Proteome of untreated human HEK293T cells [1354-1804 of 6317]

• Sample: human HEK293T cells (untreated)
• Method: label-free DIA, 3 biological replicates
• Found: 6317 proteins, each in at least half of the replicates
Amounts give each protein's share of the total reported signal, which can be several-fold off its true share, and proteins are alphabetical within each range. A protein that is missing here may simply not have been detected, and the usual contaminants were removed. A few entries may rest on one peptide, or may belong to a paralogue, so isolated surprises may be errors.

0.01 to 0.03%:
gene_name	accession	description
AAAS	Q9NRG9	Aladin
AARS2	Q5JTZ9	Alanine--tRNA ligase, mitochondrial
AATF	Q9NY61	Protein AATF
ABI1	Q8IZP0	Abl interactor 1
ABT1	Q9ULW3	Activator of basal transcription 1
ACAD9	Q9H845	Complex I assembly factor ACAD9, mitochondrial
ACSL1	P33121	Long-chain-fatty-acid--CoA ligase 1
ACSL3	O95573	Fatty acid CoA ligase Acsl3
AGPS	O00116	Alkyldihydroxyacetonephosphate synthase, peroxisomal
AHSA1	O95433	Activator of 90 kDa heat shock protein ATPase homolog 1
AIMP1	Q12904	Aminoacyl tRNA synthase complex-interacting multifunctional protein 1
AKAP12	Q02952	A-kinase anchor protein 12
AKAP8L	Q9ULX6	A-kinase anchor protein 8-like
ALDH16A1	Q8IZ83	Aldehyde dehydrogenase family 16 member A1
ALDH5A1	P51649	Succinate-semialdehyde dehydrogenase, mitochondrial
ALDH6A1	Q02252	Methylmalonate-semialdehyde/malonate-semialdehyde dehydrogenase [acylating], mitochondrial
ALG10/ALG10B	Q5BKT4	Dol-P-Glc:Glc(2)Man(9)GlcNAc(2)-PP-Dol alpha-1,2-glucosyltransferase
ANAPC15	P60006	Anaphase-promoting complex subunit 15
ANP32E	Q9BTT0	Acidic leucine-rich nuclear phosphoprotein 32 family member E
AP2A1	O95782	AP-2 complex subunit alpha-1
AP3B1	O00203	AP-3 complex subunit beta-1
ARL2	P36404	ADP-ribosylation factor-like protein 2
ARL3	P36405	ADP-ribosylation factor-like protein 3
ASNS	P08243	Asparagine synthetase [glutamine-hydrolyzing]
ATAD1	Q8NBU5	Outer mitochondrial transmembrane helix translocase
ATAD3B	Q5T9A4	ATPase family AAA domain-containing protein 3B
ATOX1	O00244	Copper transport protein ATOX1
ATP6V1D	Q9Y5K8	V-type proton ATPase subunit D
ATPAF1	Q5TC12	ATP synthase mitochondrial F1 complex assembly factor 1
ATXN10	Q9UBB4	Ataxin-10
BACC1	Q8IXM2	BPTF-associated chromatin complex component 1
BAG2	O95816	BAG family molecular chaperone regulator 2
BAIAP2	Q9UQB8	BAR/IMD domain-containing adapter protein 2
BCLAF1	Q9NYF8	Bcl-2-associated transcription factor 1
BLMH	Q13867	Bleomycin hydrolase
BLOC1S2	Q6QNY1	Biogenesis of lysosome-related organelles complex 1 subunit 2
BMS1	Q14692	Ribosome biogenesis protein BMS1 homolog
BRD2	P25440	Bromodomain-containing protein 2
BRD4	O60885	Bromodomain-containing protein 4
C11orf98	E9PRG8	Uncharacterized protein C11orf98
CA2	P00918	Carbonic anhydrase 2
CARS1	P49589	Cysteine--tRNA ligase, cytoplasmic
CASP7	P55210	Caspase-7
CCDC47	Q96A33	PAT complex subunit CCDC47
CCDC6	Q16204	Coiled-coil domain-containing protein 6
CD81	P60033	CD81 antigen
CD99L2	Q8TCZ2	CD99 antigen-like protein 2
CDC73	Q6P1J9	Parafibromin
CDKN2AIPNL	Q96HQ2	CDKN2AIP N-terminal-like protein
CENPV	A0A0M3HER2	Centromere protein V
CFL2	Q9Y281	Cofilin-2
CHAMP1	Q96JM3	Chromosome alignment-maintaining phosphoprotein 1
CHCHD2P9/CHCHD2	Q5T1J5	Putative coiled-coil-helix-coiled-coil-helix domain-containing protein CHCHD2P9, mitochondrial
CHERP	Q8IWX8	Calcium homeostasis endoplasmic reticulum protein
CHMP1A	Q9HD42	Charged multivesicular body protein 1a
CHMP2A	O43633	Charged multivesicular body protein 2a
CHRAC1	Q9NRG0	Chromatin accessibility complex protein 1
CLIC4	Q9Y696	Chloride intracellular channel protein 4
CLPX	O76031	ATP-dependent clpX-like chaperone, mitochondrial
CLTA	P09496	Clathrin light chain A
CMTR1	Q8N1G2	Cap-specific mRNA (nucleoside-2'-O-)-methyltransferase 1
COPG2	Q9UBF2	Coatomer subunit gamma-2
COPS2	P61201	COP9 signalosome complex subunit 2
COPS4	Q9BT78	COP9 signalosome complex subunit 4
CORO7-PAM16	A0A0A6YYL4	Coronin
COX6C	P09669	Cytochrome c oxidase subunit 6C
CPOX	P36551	Oxygen-dependent coproporphyrinogen-III oxidase, mitochondrial
CPSF1	Q10570	Cleavage and polyadenylation specificity factor subunit 1
CPSF2	Q9P2I0	Cleavage and polyadenylation specificity factor subunit 2
CRKL	P46109	Crk-like protein
CSK	P41240	Tyrosine-protein kinase CSK
CSNK2A2	P19784	Casein kinase II subunit alpha'
CSNK2B	P67870	Casein kinase II subunit beta
CTNNA1	P35221	Catenin alpha-1
CUL2	Q13617	Cullin-2
CYP51A1	Q16850	Lanosterol 14-alpha demethylase
CYRIB	Q9NUQ9	CYFIP-related Rac1 interactor B
DBN1	Q16643	Drebrin
DBNL	Q9UJU6	Drebrin-like protein
DCTN3	O75935	Dynactin subunit 3
DCTN4	Q9UJW0	Dynactin subunit 4
DDA1	Q9BW61	DET1- and DDB1-associated protein 1
DDI2	Q5TDH0	Protein DDI1 homolog 2
DDX19A	Q9NUU7	ATP-dependent RNA helicase DDX19A
DDX39A	O00148	ATP-dependent RNA helicase DDX39A
DDX54	Q8TDD1	ATP-dependent RNA helicase DDX54
DFFA	O00273	DNA fragmentation factor subunit alpha
DHX36	Q9H2U1	ATP-dependent DNA/RNA helicase DHX36
DNAJB11	Q9UBS4	DnaJ homolog subfamily B member 11
DNAJC10	Q8IXB1	DnaJ homolog subfamily C member 10
DNAJC19	Q96DA6	Mitochondrial import inner membrane translocase subunit TIM14
DNMT1	P26358	DNA (cytosine-5)-methyltransferase 1
DOCK7	Q96N67	Dedicator of cytokinesis protein 7
DPP3	Q9NY33	Dipeptidyl peptidase 3
DPYSL5	Q9BPU6	Dihydropyrimidinase-related protein 5
DRAP1	Q14919	Dr1-associated corepressor
DRG2	P55039	Developmentally-regulated GTP-binding protein 2
DST	A0A7P0T890	Dystonin
DUSP3	P51452	Dual specificity protein phosphatase 3
DYNC1LI1	Q9Y6G9	Cytoplasmic dynein 1 light intermediate chain 1
EBNA1BP2	Q99848	Probable rRNA-processing protein EBP2
EDC3	Q96F86	Enhancer of mRNA-decapping protein 3
EDRF1	Q3B7T1	Erythroid differentiation-related factor 1
EHD1	Q9H4M9	EH domain-containing protein 1
EHD4	Q9H223	EH domain-containing protein 4
EHHADH	Q08426	Peroxisomal bifunctional enzyme
EI24	O14681	Etoposide-induced protein 2.4 homolog
EIF2A	Q9BY44	Eukaryotic translation initiation factor 2A
EIF2AK2	P19525	Interferon-induced, double-stranded RNA-activated protein kinase
EIF2B1	Q14232	Translation initiation factor eIF2B subunit alpha
EIF2B4	Q9UI10	Translation initiation factor eIF2B subunit delta
EIF4E	P06730	Eukaryotic translation initiation factor 4E
ELAC2	Q9BQ52	Zinc phosphodiesterase ELAC protein 2
ELOB	Q15370	Elongin-B
ELOC	Q15369	Elongin-C
EMC6	Q9BV81	ER membrane protein complex subunit 6
ENO2	P09104	Gamma-enolase
ENY2	Q9NPA8	Transcription and mRNA export factor ENY2
EPB41L2	O43491	Band 4.1-like protein 2
EPB41L3	A0A0A0MRA8	Band 4.1-like protein 3
EPHX1	P07099	Epoxide hydrolase 1
ERP44	Q9BS26	Endoplasmic reticulum resident protein 44
EXOC2	Q96KP1	Exocyst complex component 2
EXOSC4	Q9NPD3	Exosome complex component RRP41
EXOSC5	Q9NQT4	Exosome complex component RRP46
EXOSC9	Q06265	Exosome complex component RRP45
FAM136A	Q96C01	Protein FAM136A
FAM91A1	Q658Y4	Protein FAM91A1
FBLL1	A6NHQ2	RNA 2'-O-methyltransferase FBLL1
FECH	P22830	Ferrochelatase, mitochondrial
FHL1	Q13642	Four and a half LIM domains protein 1
FKBP1A	P62942	Peptidyl-prolyl cis-trans isomerase FKBP1A
FKBP5	Q13451	Peptidyl-prolyl cis-trans isomerase FKBP5
FRG1	Q14331	Protein FRG1
FUS	P35637	RNA-binding protein FUS
G3BP2	Q9UN86	Ras GTPase-activating protein-binding protein 2
GAMT	Q14353	Guanidinoacetate N-methyltransferase
GATAD2A	Q86YP4	Transcriptional repressor p66-alpha
GATD1	Q8NB37	Glutamine amidotransferase-like class 1 domain-containing protein 1
GBE1	Q04446	1,4-alpha-glucan-branching enzyme
GEMIN5	Q8TEQ6	Gem-associated protein 5
GET4	Q7L5D6	Golgi to ER traffic protein 4 homolog
GLYR1	Q49A26	Cytokine-like nuclear factor N-PAC
GNA13	Q14344	Guanine nucleotide-binding protein subunit alpha-13
GNPDA1	P46926	Glucosamine-6-phosphate deaminase 1
GPD2	P43304	Glycerol-3-phosphate dehydrogenase, mitochondrial
GPHN	Q9NQX3	Gephyrin
GPSM1	A0A0A0MSK4	G-protein-signaling modulator 1
GRPEL1	Q9HAV7	GrpE protein homolog 1, mitochondrial
GRWD1	Q9BQ67	Glutamate-rich WD repeat-containing protein 1
GSK3A	P49840	Glycogen synthase kinase-3 alpha
GTF3C4	Q9UKN8	General transcription factor 3C polypeptide 4
H2BC26	Q8N257	Histone H2B type 3-B
HDGF	P51858	Hepatoma-derived growth factor
HEXB	P07686	Beta-hexosaminidase subunit beta
HGS	O14964	Hepatocyte growth factor-regulated tyrosine kinase substrate
HIBCH	Q6NVY1	3-hydroxyisobutyryl-CoA hydrolase, mitochondrial
HIGD1A	Q9Y241	HIG1 domain family member 1A, mitochondrial
HIKESHI	Q53FT3	Protein Hikeshi
HK2	P52789	Hexokinase-2
HP1BP3	Q5SSJ5	Heterochromatin protein 1-binding protein 3
HRAS	P01112	GTPase HRas
IDH2	P48735	Isocitrate dehydrogenase [NADP], mitochondrial
IGF2R	P11717	Cation-independent mannose-6-phosphate receptor
ILVBL	A1L0T0	2-hydroxyacyl-CoA lyase 2
IMP3	Q9NV31	U3 small nucleolar ribonucleoprotein protein IMP3
ING4	Q9UNL4	Inhibitor of growth protein 4
ING5	Q8WYH8	Inhibitor of growth protein 5
IRGQ	Q8WZA9	Immunity-related GTPase family Q protein
ISOC2	Q96AB3	Isochorismatase domain-containing protein 2
ISYNA1	Q9NPH2	Inositol-3-phosphate synthase 1
KEAP1	Q14145	Kelch-like ECH-associated protein 1
KIF11	P52732	Kinesin-like protein KIF11
KLC2	Q9H0B6	Kinesin light chain 2
KPNA1	P52294	Importin subunit alpha-5
KPNA4	O00629	Importin subunit alpha-3
KRR1	Q13601	KRR1 small subunit processome component homolog
KTN1	Q86UP2	Kinectin
LAMC1	P11047	Laminin subunit gamma-1
LEMD3	Q9Y2U8	Inner nuclear membrane protein Man1
LGALS3BP	Q08380	Galectin-3-binding protein
LIG3	P49916	DNA ligase 3
LSM5	Q9Y4Y9	U6 snRNA-associated Sm-like protein LSm5
LTV1	Q96GA3	Protein LTV1 homolog
LUC7L	Q9NQ29	Putative RNA-binding protein Luc7-like 1
LYAR	Q9NX58	Cell growth-regulating nucleolar protein
MAGED2	Q9UNF1	Melanoma-associated antigen D2
MCC	P23508	Colorectal mutant cancer protein
MCMBP	Q9BTE3	Mini-chromosome maintenance complex-binding protein
MDC1	Q14676	Mediator of DNA damage checkpoint protein 1
METAP2	P50579	Methionine aminopeptidase 2
MINPP1	Q9UNW1	Multiple inositol polyphosphate phosphatase 1
MKI67	P46013	Proliferation marker protein Ki-67
MOB1B	Q7L9L4	MOB kinase activator 1B
MOV10	Q9HCE1	Helicase MOV-10
MPG	P29372	DNA-3-methyladenine glycosylase
MRPL1	Q9BYD6	Large ribosomal subunit protein uL1m
MRPL16	Q9NX20	Large ribosomal subunit protein uL16m
MRPL21	Q7Z2W9	Large ribosomal subunit protein bL21m
MRPL37	Q9BZE1	Large ribosomal subunit protein mL37
MRPL39	Q9NYK5	Large ribosomal subunit protein mL39
MRPL47	Q9HD33	Large ribosomal subunit protein uL29m
MRPL50	Q8N5N7	Large ribosomal subunit protein mL50
MRPL58	Q14197	Large ribosomal subunit protein mL62
MRPS16	Q9Y3D3	Small ribosomal subunit protein bS16m
MRPS2	Q9Y399	Small ribosomal subunit protein uS2m
MRPS25	P82663	Small ribosomal subunit protein mS25
MRPS26	Q9BYN8	Small ribosomal subunit protein mS26
MRPS7	Q9Y2R9	Small ribosomal subunit protein uS7m
MTCH1	Q9NZJ7	Mitochondrial carrier homolog 1
MTX1	H0Y6Y5	Metaxin-1
MYEF2	Q9P2K5	Myelin expression factor 2
NAA10	P41227	N-alpha-acetyltransferase 10
NAA25	Q14CX7	N-alpha-acetyltransferase 25, NatB auxiliary subunit
NAPA	P54920	Alpha-soluble NSF attachment protein
NAXE	Q8NCW5	NAD(P)H-hydrate epimerase
NCAPH	Q15003	Condensin complex subunit 2
NDC1	Q9BTX1	Nucleoporin NDC1
NDRG3	Q9UGV2	Protein NDRG3
NDUFA10	A0A087WXC5	NADH dehydrogenase [ubiquinone] 1 alpha subcomplex subunit 10, mitochondrial
NDUFA4	O00483	Cytochrome c oxidase subunit NDUFA4
NDUFA5	Q16718	NADH dehydrogenase [ubiquinone] 1 alpha subcomplex subunit 5
NDUFB1	O75438	NADH dehydrogenase [ubiquinone] 1 beta subcomplex subunit 1
NDUFB6	O95139	NADH dehydrogenase [ubiquinone] 1 beta subcomplex subunit 6
NDUFB8	O95169	NADH dehydrogenase [ubiquinone] 1 beta subcomplex subunit 8, mitochondrial
NDUFS6	O75380	NADH dehydrogenase [ubiquinone] iron-sulfur protein 6, mitochondrial
NDUFV1	P49821	NADH dehydrogenase [ubiquinone] flavoprotein 1, mitochondrial
NFKB1	P19838	Nuclear factor NF-kappa-B p105 subunit
NHERF1	O14745	Na(+)/H(+) exchange regulatory cofactor NHE-RF1
NIBAN2	Q96TA1	Protein Niban 2
NIPBL	Q6KC79	Nipped-B-like protein
NOC2L	Q9Y3T9	Nucleolar complex protein 2 homolog
NOC4L	Q9BVI4	Nucleolar complex protein 4 homolog
NSFL1C	Q9UNZ2	NSFL1 cofactor p47
NT5DC2	Q9H857	5'-nucleotidase domain-containing protein 2
NUBP2	Q9Y5Y2	Cytosolic Fe-S cluster assembly factor NUBP2
NUFIP2	Q7Z417	FMR1-interacting protein NUFIP2
NUP133	Q8WUM0	Nuclear pore complex protein Nup133
NUP188	Q5SRE5	Nucleoporin NUP188
NUP43	Q8NFH3	Nucleoporin Nup43
NUP50	Q9UKX7	Nuclear pore complex protein Nup50
OPA3	Q9H6K4	Optic atrophy 3 protein
OSBPL3	Q9H4L5	Oxysterol-binding protein-related protein 3
OSTC	Q9NRP0	Oligosaccharyltransferase complex subunit OSTC
OXA1L	Q15070	Mitochondrial inner membrane protein OXA1L
PAAF1	Q9BRP4	Proteasomal ATPase-associated factor 1
PAIP1	Q9H074	Polyadenylate-binding protein-interacting protein 1
PAK2	Q13177	Serine/threonine-protein kinase PAK 2
PAPOLA	P51003	Poly(A) polymerase alpha
PAPSS2	O95340	Bifunctional 3'-phosphoadenosine 5'-phosphosulfate synthase 2
PBK	Q96KB5	Lymphokine-activated killer T-cell-originated protein kinase
PDCD6	O75340	Programmed cell death protein 6
PDLIM5	Q96HC4	PDZ and LIM domain protein 5
PDXK	O00764	Pyridoxal kinase
PELO	Q9BRX2	Protein pelota homolog
PFN2	P35080	Profilin-2
PGAM4	Q8N0Y7	Probable phosphoglycerate mutase 4
PGM1	P36871	Phosphoglucomutase-1
PGM2	Q96G03	Phosphopentomutase
PGP	A6NDG6	Glycerol-3-phosphate phosphatase
PIN1	Q13526	Peptidyl-prolyl cis-trans isomerase NIMA-interacting 1
PKN2	Q16513	Serine/threonine-protein kinase N2
PLOD1	Q02809	Procollagen-lysine,2-oxoglutarate 5-dioxygenase 1
PMM2	O15305	Phosphomannomutase 2
POFUT1	Q9H488	GDP-fucose protein O-fucosyltransferase 1
POGLUT3	Q7Z4H8	Protein O-glucosyltransferase 3
POLD2	P49005	DNA polymerase delta subunit 2
POLR1A	O95602	DNA-directed RNA polymerase I subunit RPA1
POLR1D	P0DPB6	DNA-directed RNA polymerases I and III subunit RPAC2
POLR1G	O15446	DNA-directed RNA polymerase I subunit RPA34
POLR2B	P30876	DNA-directed RNA polymerase II subunit RPB2
POLR2G	P62487	DNA-directed RNA polymerase II subunit RPB7
POLR2J	P52435	DNA-directed RNA polymerase II subunit RPB11-a
POP1	Q99575	Ribonucleases P/MRP protein subunit POP1
PPM1G	O15355	Protein phosphatase 1G
PPP1R12A	O14974	Protein phosphatase 1 regulatory subunit 12A
PPP1R7	Q15435	Protein phosphatase 1 regulatory subunit 7
PPP2R2A	P63151	Serine/threonine-protein phosphatase 2A 55 kDa regulatory subunit B alpha isoform
PREP	P48147	Prolyl endopeptidase
PRIM2	P49643	DNA primase large subunit
PRKAR1A	P10644	cAMP-dependent protein kinase type I-alpha regulatory subunit
PRKRA	O75569	Interferon-inducible double-stranded RNA-dependent protein kinase activator A
PRMT5	O14744	Protein arginine N-methyltransferase 5
PROCR	Q9UNN8	Endothelial protein C receptor
PRPF40A	O75400	Pre-mRNA-processing factor 40 homolog A
PSMD4	P55036	26S proteasome non-ATPase regulatory subunit 4
PSME2	Q9UL46	Proteasome activator complex subunit 2
PSMF1	Q92530	Proteasome inhibitor PI31 subunit
PTEN	P60484	Phosphatidylinositol 3,4,5-trisphosphate 3-phosphatase and dual-specificity protein phosphatase PTEN
PUS7	Q96PZ0	Pseudouridylate synthase 7 homolog
PWP2	Q15269	Periodic tryptophan protein 2 homolog
PYCR3	Q53H96	Pyrroline-5-carboxylate reductase 3
PYM1	Q9BRP8	Partner of Y14 and mago
QDPR	P09417	Dihydropteridine reductase
RAB23	Q9ULC3	Ras-related protein Rab-23
RAB2A	P61019	Ras-related protein Rab-2A
RAB6A	P20340	Ras-related protein Rab-6A
RAB9A	P51151	Ras-related protein Rab-9A
RABAC1	Q9UI14	Prenylated Rab acceptor protein 1
RANBP9	Q96S59	Ran-binding protein 9
RAP1A	P62834	Ras-related protein Rap-1A
RBM28	Q9NW13	RNA-binding protein 28
RBM6	P78332	RNA-binding protein 6
RETREG3	Q86VR2	Reticulophagy regulator 3
RFC5	P40937	Replication factor C subunit 5
RIDA	P52758	2-iminobutanoate/2-iminopropanoate deaminase
RILPL2	Q969X0	RILP-like protein 2
RMDN1	Q96DB5	Regulator of microtubule dynamics protein 1
RNPS1	Q15287	RNA-binding protein with serine-rich domain 1
ROCK2	O75116	Rho-associated protein kinase 2
RPA3	P35244	Replication protein A 14 kDa subunit
RPAP3	Q9H6T3	RNA polymerase II-associated protein 3
RRBP1	Q9P2E9	Ribosome-binding protein 1
RRP12	Q5JTH9	RRP12-like protein
RTRAF	Q9Y224	RNA transcription, translation and transport factor protein
SAMHD1	Q9Y3Z3	Deoxynucleoside triphosphate triphosphohydrolase SAMHD1
SARS1	P49591	Serine--tRNA ligase, cytoplasmic
SCAF8	Q9UPN6	SR-related and CTD-associated factor 8
SCO1	O75880	Protein SCO1 homolog, mitochondrial
SCYL1	Q96KG9	N-terminal kinase-like protein
SEC13	P55735	Protein SEC13 homolog
SEC24C	P53992	Protein transport protein Sec24C
SEC61G	P60059	Protein transport protein Sec61 subunit gamma
SF3B5	Q9BWJ5	Splicing factor 3B subunit 5
SH3GLB1	Q9Y371	Endophilin-B1
SKP2	Q13309	S-phase kinase-associated protein 2
SLC25A22	Q9H936	Mitochondrial glutamate carrier 1
SLC2A1	P11166	Solute carrier family 2, facilitated glucose transporter member 1
SLFN11	Q7Z7L1	Schlafen family member 11
SLK	Q9H2G2	STE20-like serine/threonine-protein kinase
SMAD3	P84022	Mothers against decapentaplegic homolog 3
SMAD5	Q99717	Mothers against decapentaplegic homolog 5
SMARCC2	Q8TAQ2	SWI/SNF complex subunit SMARCC2
SMNDC1	O75940	Survival of motor neuron-related-splicing factor 30
SMU1	Q2TAY7	WD40 repeat-containing protein SMU1
SNRPA1	P09661	U2 small nuclear ribonucleoprotein A'
SNRPB2	P08579	U2 small nuclear ribonucleoprotein B''
SNW1	Q13573	SNW domain-containing protein 1
SNX4	O95219	Sorting nexin-4
SPC24	K7ESQ2	Kinetochore protein Spc24
SPEN	Q96T58	Msx2-interacting protein
SPTAN1	Q13813	Spectrin alpha chain, non-erythrocytic 1
SPTBN5	Q9NRC6	Spectrin beta chain, non-erythrocytic 5
SQSTM1	Q13501	Sequestosome-1
SRI	P30626	Sorcin
SRP54	P61011	Signal recognition particle subunit SRP54
SRPK1	Q96SB4	SRSF protein kinase 1
SRRM1	Q8IYB3	Serine/arginine repetitive matrix protein 1
SRSF2	Q01130	Serine/arginine-rich splicing factor 2
STIM1	Q13586	Stromal interaction molecule 1
SUMF2	Q8NBJ7	Inactive C-alpha-formylglycine-generating enzyme 2
TAF15	Q92804	TATA-binding protein-associated factor 2N
TECR	Q9NZ01	Very-long-chain enoyl-CoA reductase
TES	Q9UGI8	Testin
TFG	Q92734	Protein TFG
THOC2	Q8NI27	THO complex subunit 2
THRAP3	Q9Y2W1	Thyroid hormone receptor-associated protein 3
THUMPD3	Q9BV44	tRNA (guanine(6)-N(2))-methyltransferase THUMP3
TIPRL	O75663	TIP41-like protein
TM9SF3	Q9HD45	Transmembrane 9 superfamily member 3
TMEM123	Q8N131	Porimin
TMEM263	Q8WUH6	Transmembrane protein 263
TMSB4X	P62328	Thymosin beta-4
TMX2	Q9Y320	Thioredoxin-related transmembrane protein 2
TOR1A	O14656	Torsin-1A
TPD52	P55327	Tumor protein D52
TRA2B	P62995	Transformer-2 protein homolog beta
TRIP13	Q15645	Pachytene checkpoint protein 2 homolog
TSEN34	Q9BSV6	tRNA-splicing endonuclease subunit Sen34
TSN	Q15631	Translin
TSPO	P30536	Translocator protein
TTC7A	Q9ULT0	Tetratricopeptide repeat protein 7A
TUBGCP2	Q9BSJ2	Gamma-tubulin complex component 2
UBA6	A0AVT1	Ubiquitin-like modifier-activating enzyme 6
UBAP2L	Q14157	Ubiquitin-associated protein 2-like
UCK2	Q9BZX2	Uridine-cytidine kinase 2
UGDH	O60701	UDP-glucose 6-dehydrogenase
UGGT1	Q9NYU2	UDP-glucose:glycoprotein glucosyltransferase 1
UGP2	A0A087WYS1	UTP--glucose-1-phosphate uridylyltransferase
UMPS	P11172	Uridine 5'-monophosphate synthase
UNC119	Q13432	Protein unc-119 homolog A
UNC45A	Q9H3U1	Protein unc-45 homolog A
UNG	P13051	Uracil-DNA glycosylase
UQCR11	O14957	Cytochrome b-c1 complex subunit 10
USP10	Q14694	Ubiquitin carboxyl-terminal hydrolase 10
USP19	O94966	Ubiquitin carboxyl-terminal hydrolase 19
USP39	Q53GS9	Ubiquitin carboxyl-terminal hydrolase 39
UTP18	Q9Y5J1	U3 small nucleolar RNA-associated protein 18 homolog
UTP6	Q9NYH9	U3 small nucleolar RNA-associated protein 6 homolog
VAPA	Q9P0L0	Vesicle-associated membrane protein-associated protein A
VASP	P50552	Vasodilator-stimulated phosphoprotein
VPS4B	O75351	Vacuolar protein sorting-associated protein 4B
VRK1	Q99986	Serine/threonine-protein kinase VRK1
WASH4P	A8MWX3	Putative WAS protein family homolog 4
WDR18	Q9BV38	WD repeat-containing protein 18
WDR43	Q15061	WD repeat-containing protein 43
WDR70	Q9NW82	WD repeat-containing protein 70
WNK1	Q9H4A3	Serine/threonine-protein kinase WNK1
XAB2	Q9HCS7	Pre-mRNA-splicing factor SYF1
XPNPEP1	Q9NQW7	Xaa-Pro aminopeptidase 1
XPO7	Q9UIA9	Exportin-7
YBX3	P16989	Y-box-binding protein 3
YES1	P07947	Tyrosine-protein kinase Yes
YTHDF2	Q9Y5A9	YTH domain-containing family protein 2
YWHAH	Q04917	14-3-3 protein eta
ZC3HAV1	Q7Z2W4	Zinc finger CCCH-type antiviral protein 1
ZCCHC8	Q6NZY4	Zinc finger CCHC domain-containing protein 8
ZMPSTE24	O75844	CAAX prenyl protease 1 homolog
ZNF598	Q86UK7	E3 ubiquitin-protein ligase ZNF598
ZNRD2	O60232	Protein ZNRD2
ZRANB2	O95218	Zinc finger Ran-binding domain-containing protein 2
ZW10	O43264	Centromere/kinetochore protein zw10 homolog

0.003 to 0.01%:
gene	protein_id	description
ABCB7	O75027	Iron-sulfur clusters transporter ABCB7, mitochondrial
AKR1B1	P15121	Aldo-keto reductase family 1 member B1
AKT1S1	Q96B36	Proline-rich AKT1 substrate 1
ARPC1B	O15143	Actin-related protein 2/3 complex subunit 1B
ATP13A1	Q9HD20	Endoplasmic reticulum transmembrane helix translocase
ATP6AP2	O75787	Renin receptor
CCAR1	Q8IX12	Cell division cycle and apoptosis regulator protein 1
CDIPT	O14735	CDP-diacylglycerol--inositol 3-phosphatidyltransferase
CDK5RAP3	Q96JB5	CDK5 regulatory subunit-associated protein 3
CLUH	A0A494C0R8	Clustered mitochondria protein homolog
DIMT1	Q9UNQ2	Dimethyladenosine transferase
DYNC1I2	Q13409	Cytoplasmic dynein 1 intermediate chain 2
GLS	O94925	Glutaminase kidney isoform, mitochondrial
GNB2	P62879	Guanine nucleotide-binding protein G(I)/G(S)/G(T) subunit beta-2
HAX1	O00165	HCLS1-associated protein X-1
LARP4	Q71RC2	La-related protein 4
LSS	P48449	Lanosterol synthase
METTL1	Q9UBP6	tRNA (guanine-N(7)-)-methyltransferase
MIPEP	Q99797	Mitochondrial intermediate peptidase
NLN	Q9BYT8	Neurolysin, mitochondrial
NMBR	P28336	Neuromedin-B receptor
NUP58	Q9BVL2	Nucleoporin p58/p45
P4HA2	O15460	Prolyl 4-hydroxylase subunit alpha-2
PATL1	Q86TB9	Protein PAT1 homolog 1
PDAP1	Q13442	28 kDa heat- and acid-stable phosphoprotein
POLR2A	P24928	DNA-directed RNA polymerase II subunit RPB1
POLR2L	P62875	DNA-directed RNA polymerases I, II, and III subunit RPABC5
PRIM1	P49642	DNA primase small subunit
RBM12	Q9NTZ6	RNA-binding protein 12
RFT1	Q96AA3	Man(5)GlcNAc(2)-PP-dolichol translocation protein RFT1
STARD7	Q9NQZ5	StAR-related lipid transfer protein 7, mitochondrial
STT3B	Q8TCJ2	Dolichyl-diphosphooligosaccharide--protein glycosyltransferase subunit STT3B
SULT1A1	P50225	Sulfotransferase 1A1
TSNAX	Q99598	Translin-associated protein X
TST	Q16762	Thiosulfate sulfurtransferase
TWF2	Q6IBS0	Twinfilin-2
UCHL3	P15374	Ubiquitin carboxyl-terminal hydrolase isozyme L3
USP47	Q96K76	Ubiquitin carboxyl-terminal hydrolase 47
USP48	Q86UV5	Ubiquitin carboxyl-terminal hydrolase 48